## Plasmodium falciparum Guanidine nucleotide exchange factor (PF3D7_0508500)

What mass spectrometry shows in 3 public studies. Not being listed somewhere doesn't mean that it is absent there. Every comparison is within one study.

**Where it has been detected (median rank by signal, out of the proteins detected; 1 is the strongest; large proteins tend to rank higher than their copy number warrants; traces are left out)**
  asexual blood stage (Plasmodium falciparum with Homo sapiens) [rank 970 of 5900 (1 study)]
  cultured cells [rank 2000 of 4100 (1 study)]

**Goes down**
  Plasmodium falciparum parasites in cultured human red blood cells, whole cell lysate; GID2 knockout vs wild type: 1.5-fold (n=5)

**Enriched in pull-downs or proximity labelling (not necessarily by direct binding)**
  streptavidin pull-downs from Plasmodium falciparum PfPhIL1-BirA-GFP blood-stage parasites vs streptavidin pull-downs from Plasmodium falciparum 3D7 blood-stage parasites; PhIL1-BirA-GFP with biotin vs wild-type 3D7 with biotin: 3.7-fold (n=2)